Danio rerio flad1 – FAD synthase

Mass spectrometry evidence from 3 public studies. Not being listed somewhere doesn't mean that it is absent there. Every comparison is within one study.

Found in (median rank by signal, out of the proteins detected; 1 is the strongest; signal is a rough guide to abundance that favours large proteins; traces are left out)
ventricle — rank 2100 of 5000 (1 study)
PAC2 cells — rank 2500 of 6400 (1 study)
atrium — rank 2500 of 5300 (1 study)
liver — rank 3100 of 5200 (1 study)